Title: Meox1 (Homeobox protein MOX-1), Mus musculus

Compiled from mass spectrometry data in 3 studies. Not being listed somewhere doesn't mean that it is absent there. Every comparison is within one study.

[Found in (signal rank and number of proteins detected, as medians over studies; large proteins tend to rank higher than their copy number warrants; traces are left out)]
- somites: rank 2600 of 7500 (1 study)
- anterior presomitic mesoderm: rank 4100 of 7500 (1 study)

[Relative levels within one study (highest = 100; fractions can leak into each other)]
- somites 100, anterior presomitic mesoderm 22, posterior presomitic mesoderm 5

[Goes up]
- mouse embryonic stem cell-derived gastruloids; 96 h vs 0 h: quantified only in 96 h (n=3)
- mouse embryonic stem cell-derived gastruloids; 120 h vs 0 h: quantified only in 120 h (n=3)

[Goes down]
- medium conditioned for 24 h by gonadal white adipose tissue adipocytes from high-fat-diet-fed mice; medium from Atg7 knockout adipocytes vs medium from wild type adipocytes, both on high-fat diet: 2.8× (n=4)